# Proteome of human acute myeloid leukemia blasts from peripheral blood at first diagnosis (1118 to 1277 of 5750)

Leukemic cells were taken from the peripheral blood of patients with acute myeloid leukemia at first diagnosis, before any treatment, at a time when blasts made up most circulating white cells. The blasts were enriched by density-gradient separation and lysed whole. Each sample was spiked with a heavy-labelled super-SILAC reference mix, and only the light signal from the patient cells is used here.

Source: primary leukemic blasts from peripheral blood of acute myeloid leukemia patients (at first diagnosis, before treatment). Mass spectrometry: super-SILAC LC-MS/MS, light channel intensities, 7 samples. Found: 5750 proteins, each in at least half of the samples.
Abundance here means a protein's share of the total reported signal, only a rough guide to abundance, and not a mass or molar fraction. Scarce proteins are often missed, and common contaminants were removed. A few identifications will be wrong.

| Symbol | Description | Share (ppm) | Found in |
| --- | --- | --- | --- |
| NUP50 | Nuclear pore complex protein Nup50 | 110 | 7/7 |
| CPNE3 | Copine-3 | 110 | 7/7 |
| SEC24C | Protein transport protein Sec24C | 110 | 7/7 |
| AP1G1 | AP-1 complex subunit gamma-1 | 110 | 7/7 |
| GBE1 | 1,4-alpha-glucan-branching enzyme | 110 | 7/7 |
| PELP1 | Proline-, glutamic acid- and leucine-rich protein 1 | 110 | 7/7 |
| TRAF3IP3 | TRAF3-interacting JNK-activating modulator | 110 | 7/7 |
| SMARCC1 | SWI/SNF complex subunit SMARCC1 | 110 | 7/7 |
| PRKAR1A | cAMP-dependent protein kinase type I-alpha regulatory subunit | 110 | 7/7 |
| EIF4H | Eukaryotic translation initiation factor 4H | 110 | 7/7 |
| ZFR | Zinc finger RNA-binding protein | 110 | 7/7 |
| DACH1 | Dachshund homolog 1 | 110 | 7/7 |
| STAB1 | Stabilin-1 | 110 | 6/7 |
| BTF3 | Transcription factor BTF3 | 110 | 7/7 |
| FGA | Fibrinogen alpha chain | 110 | 7/7 |
| SPTB | Spectrin beta chain, erythrocytic | 110 | 6/7 |
| DNAJA1 | DnaJ homolog subfamily A member 1 | 110 | 7/7 |
| ADSL | Adenylosuccinate lyase | 110 | 7/7 |
| MANBA | Beta-mannosidase | 110 | 7/7 |
| ALDH1B1 | Aldehyde dehydrogenase X, mitochondrial | 110 | 7/7 |
| PSMD4 | 26S proteasome non-ATPase regulatory subunit 4 | 110 | 7/7 |
| MRPL11 | Large ribosomal subunit protein uL11m | 110 | 7/7 |
| FAH | Fumarylacetoacetase | 110 | 7/7 |
| ZNF512 | Zinc finger protein 512 | 110 | 7/7 |
| TMED2 | Transmembrane emp24 domain-containing protein 2 | 110 | 7/7 |
| SRP54 | Signal recognition particle subunit SRP54 | 110 | 7/7 |
| HARS1 | Histidine--tRNA ligase, cytoplasmic | 110 | 7/7 |
| EIF4E | Eukaryotic translation initiation factor 4E | 110 | 7/7 |
| ARHGAP45 | Rho GTPase-activating protein 45 | 110 | 7/7 |
| MICOS13 | MICOS complex subunit MIC13 | 110 | 7/7 |
| PNN | Pinin | 110 | 7/7 |
| CDK6 | Cyclin-dependent kinase 6 | 110 | 7/7 |
| ABHD14B | Putative protein-lysine deacylase ABHD14B | 110 | 7/7 |
| PDCD6 | Programmed cell death protein 6 | 110 | 7/7 |
| EIF3H | Eukaryotic translation initiation factor 3 subunit H | 110 | 7/7 |
| RANGAP1 | Ran GTPase-activating protein 1 | 110 | 7/7 |
| TBL1XR1 | F-box-like/WD repeat-containing protein TBL1XR1 | 110 | 7/7 |
| DENND5A | DENN domain-containing protein 5A | 110 | 7/7 |
| UBAP2L | Ubiquitin-associated protein 2-like | 110 | 7/7 |
| PRPF4 | U4/U6 small nuclear ribonucleoprotein Prp4 | 110 | 7/7 |
| PRKACB | cAMP-dependent protein kinase catalytic subunit beta | 110 | 7/7 |
| SFXN1 | Sideroflexin-1 | 110 | 7/7 |
| CTNNBL1 | Beta-catenin-like protein 1 | 110 | 7/7 |
| CPSF1 | Cleavage and polyadenylation specificity factor subunit 1 | 110 | 7/7 |
| SYMPK | Symplekin | 110 | 7/7 |
| PMPCA | Mitochondrial-processing peptidase subunit alpha | 110 | 7/7 |
| HACD3 | Very-long-chain (3R)-3-hydroxyacyl-CoA dehydratase 3 | 110 | 7/7 |
| NUTF2 | Nuclear transport factor 2 | 110 | 7/7 |
| NDUFA13 | NADH dehydrogenase [ubiquinone] 1 alpha subcomplex subunit 13 | 110 | 7/7 |
| SCAF4 | SR-related and CTD-associated factor 4 | 110 | 7/7 |
| STAT1 | Signal transducer and activator of transcription 1-alpha/beta | 110 | 7/7 |
| ERGIC1 | Endoplasmic reticulum-Golgi intermediate compartment protein 1 | 110 | 7/7 |
| DNAJC9 | DnaJ homolog subfamily C member 9 | 110 | 7/7 |
| CTSS | Cathepsin S | 110 | 7/7 |
| CPOX | Oxygen-dependent coproporphyrinogen-III oxidase, mitochondrial | 110 | 7/7 |
| AZU1 | Azurocidin | 110 | 7/7 |
| DUT | Deoxyuridine 5'-triphosphate nucleotidohydrolase, mitochondrial | 110 | 7/7 |
| GM2A | Ganglioside GM2 activator | 110 | 7/7 |
| AP3D1 | AP-3 complex subunit delta-1 | 110 | 7/7 |
| LIMS1 | LIM and senescent cell antigen-like-containing domain protein 1 | 110 | 7/7 |
| SKIC8 | Superkiller complex protein 8 | 110 | 7/7 |
| EIF1AX | Eukaryotic translation initiation factor 1A, X-chromosomal | 110 | 7/7 |
| ZNF207 | BUB3-interacting and GLEBS motif-containing protein ZNF207 | 110 | 7/7 |
| UBN2 | Ubinuclein-2 | 110 | 7/7 |
| SAR1A | Small COPII coat GTPase SAR1A | 100 | 7/7 |
| PRPF31 | U4/U6 small nuclear ribonucleoprotein Prp31 | 100 | 7/7 |
| VPS13C | Intermembrane lipid transfer protein VPS13C | 100 | 7/7 |
| SRI | Sorcin | 100 | 7/7 |
| STK26 | Serine/threonine-protein kinase 26 | 100 | 7/7 |
| SUPT6H | Transcription elongation factor SPT6 | 100 | 7/7 |
| CPSF2 | Cleavage and polyadenylation specificity factor subunit 2 | 100 | 7/7 |
| PSMD5 | 26S proteasome non-ATPase regulatory subunit 5 | 100 | 7/7 |
| ADD1 | Alpha-adducin | 100 | 7/7 |
| ACSL3 | Fatty acid CoA ligase Acsl3 | 100 | 7/7 |
| PRDX4 | Peroxiredoxin-4 | 100 | 7/7 |
| OTUB1 | Ubiquitin thioesterase OTUB1 | 100 | 7/7 |
| SART1 | U4/U6.U5 tri-snRNP-associated protein 1 | 100 | 7/7 |
| OSBPL8 | Oxysterol-binding protein-related protein 8 | 100 | 7/7 |
| CORO1B | Coronin-1B | 100 | 7/7 |
| DIABLO | Diablo IAP-binding mitochondrial protein | 100 | 7/7 |
| ATP13A1 | Endoplasmic reticulum transmembrane helix translocase | 100 | 7/7 |
| YLPM1 | YLP motif-containing protein 1 | 100 | 7/7 |
| STX7 | Syntaxin-7 | 100 | 7/7 |
| FAU | Ubiquitin-like FUBI-ribosomal protein eS30 fusion protein | 100 | 7/7 |
| PPP3CA | Protein phosphatase 3 catalytic subunit alpha | 100 | 7/7 |
| CPPED1 | Serine/threonine-protein phosphatase CPPED1 | 100 | 7/7 |
| UBE2V2 | Ubiquitin-conjugating enzyme E2 variant 2 | 100 | 7/7 |
| ACOT2 | Acyl-coenzyme A thioesterase 2, mitochondrial | 100 | 7/7 |
| SMC2 | Structural maintenance of chromosomes protein 2 | 100 | 7/7 |
| ABRACL | Costars family protein ABRACL | 100 | 7/7 |
| ARID1A | AT-rich interactive domain-containing protein 1A | 100 | 7/7 |
| RBM4 | RNA-binding protein 4 | 100 | 7/7 |
| DIS3 | Exosome complex exonuclease RRP44 | 100 | 7/7 |
| GDI1 | Rab GDP dissociation inhibitor alpha | 100 | 7/7 |
| PTPA | Serine/threonine-protein phosphatase 2A activator | 100 | 7/7 |
| RAE1 | mRNA export factor RAE1 | 100 | 7/7 |
| PRKAR2A | cAMP-dependent protein kinase type II-alpha regulatory subunit | 100 | 7/7 |
| PAFAH1B2 | Platelet-activating factor acetylhydrolase IB subunit alpha2 | 100 | 7/7 |
| NOLC1 | Nucleolar and coiled-body phosphoprotein 1 | 100 | 7/7 |
| MYADM | Myeloid-associated differentiation marker | 100 | 7/7 |
| COQ8A | Atypical kinase COQ8A, mitochondrial | 100 | 7/7 |
| CNPY2 | Protein canopy homolog 2 | 100 | 7/7 |
| NHERF1 | Na(+)/H(+) exchange regulatory cofactor NHE-RF1 | 100 | 7/7 |
| RAB8A | Ras-related protein Rab-8A | 100 | 7/7 |
| SRSF10 | Serine/arginine-rich splicing factor 10 | 100 | 7/7 |
| ACOT9 | Acyl-coenzyme A thioesterase 9, mitochondrial | 100 | 7/7 |
| FIP1L1 | Pre-mRNA 3'-end-processing factor FIP1 | 100 | 7/7 |
| TBL3 | Transducin beta-like protein 3 | 100 | 7/7 |
| SNRNP40 | U5 small nuclear ribonucleoprotein 40 kDa protein | 99 | 7/7 |
| CHID1 | Chitinase domain-containing protein 1 | 99 | 7/7 |
| TCEA1 | Transcription elongation factor A protein 1 | 99 | 7/7 |
| NDUFV2 | NADH dehydrogenase [ubiquinone] flavoprotein 2, mitochondrial | 99 | 7/7 |
| NXF1 | Nuclear RNA export factor 1 | 99 | 7/7 |
| BAX | Apoptosis regulator BAX | 99 | 7/7 |
| TMEM109 | Voltage-gated monoatomic cation channel TMEM109 | 99 | 7/7 |
| SNX2 | Sorting nexin-2 | 99 | 7/7 |
| TRIM4 | E3 ubiquitin-protein ligase TRIM4 | 98 | 7/7 |
| RPRD1B | Regulation of nuclear pre-mRNA domain-containing protein 1B | 98 | 7/7 |
| SNRPC | U1 small nuclear ribonucleoprotein C | 98 | 7/7 |
| PMPCB | Mitochondrial-processing peptidase subunit beta | 98 | 7/7 |
| BDH1 | D-beta-hydroxybutyrate dehydrogenase, mitochondrial | 98 | 7/7 |
| PES1 | Pescadillo homolog | 97 | 7/7 |
| EIF3K | Eukaryotic translation initiation factor 3 subunit K | 97 | 7/7 |
| UBQLN1 | Ubiquilin-1 | 97 | 7/7 |
| ANPEP | Aminopeptidase N | 97 | 7/7 |
| ACSS1 | Acetyl-coenzyme A synthetase 2-like, mitochondrial | 97 | 7/7 |
| HDAC2 | Histone deacetylase 2 | 97 | 7/7 |
| ALDH4A1 | Delta-1-pyrroline-5-carboxylate dehydrogenase, mitochondrial | 97 | 7/7 |
| SMARCB1 | SWI/SNF-related matrix-associated actin-dependent regulator of chromatin subfamily B member 1 | 97 | 7/7 |
| DDRGK1 | DDRGK domain-containing protein 1 | 97 | 7/7 |
| IDH3B | Isocitrate dehydrogenase [NAD] subunit beta, mitochondrial | 96 | 7/7 |
| TOMM22 | Mitochondrial import receptor subunit TOM22 homolog | 96 | 7/7 |
| VPS4B | Vacuolar protein sorting-associated protein 4B | 96 | 7/7 |
| EXOSC10 | Exosome complex component 10 | 96 | 7/7 |
| MAT2A | S-adenosylmethionine synthase isoform type-2 | 96 | 7/7 |
| BIN2 | Bridging integrator 2 | 96 | 7/7 |
| BCAS2 | Pre-mRNA-splicing factor SPF27 | 96 | 7/7 |
| RAB27B | Ras-related protein Rab-27B | 95 | 7/7 |
| CIRBP | Cold-inducible RNA-binding protein | 95 | 7/7 |
| BZW1 | eIF5-mimic protein 2 | 95 | 7/7 |
| OSTC | Oligosaccharyltransferase complex subunit OSTC | 95 | 7/7 |
| ATP5ME | ATP synthase F(0) complex subunit e, mitochondrial | 95 | 7/7 |
| EIF3G | Eukaryotic translation initiation factor 3 subunit G | 95 | 7/7 |
| RNPS1 | RNA-binding protein with serine-rich domain 1 | 95 | 7/7 |
| ALDH18A1 | Delta-1-pyrroline-5-carboxylate synthase | 95 | 7/7 |
| PPP6C | Serine/threonine-protein phosphatase 6 catalytic subunit | 94 | 7/7 |
| PSMD7 | 26S proteasome non-ATPase regulatory subunit 7 | 94 | 7/7 |
| TIMM44 | Mitochondrial import inner membrane translocase subunit TIM44 | 94 | 7/7 |
| MESD | LRP chaperone MESD | 94 | 7/7 |
| AP3B1 | AP-3 complex subunit beta-1 | 94 | 7/7 |
| MT-ATP6 | ATP synthase F(0) complex subunit a | 94 | 7/7 |
| FUBP3 | Far upstream element-binding protein 3 | 94 | 7/7 |
| RAB3D | Ras-related protein Rab-3D | 93 | 7/7 |
| NDUFS8 | NADH dehydrogenase [ubiquinone] iron-sulfur protein 8, mitochondrial | 93 | 7/7 |
| ATP2B4 | Plasma membrane calcium-transporting ATPase 4 | 93 | 7/7 |
| SUB1 | Activated RNA polymerase II transcriptional coactivator p15 | 92 | 7/7 |
| WDR5 | WD repeat-containing protein 5 | 92 | 7/7 |
| POLR2H | DNA-directed RNA polymerases I, II, and III subunit RPABC3 | 92 | 7/7 |
| POLR1A | DNA-directed RNA polymerase I subunit RPA1 | 92 | 7/7 |
| NAMPT | Nicotinamide phosphoribosyltransferase | 92 | 7/7 |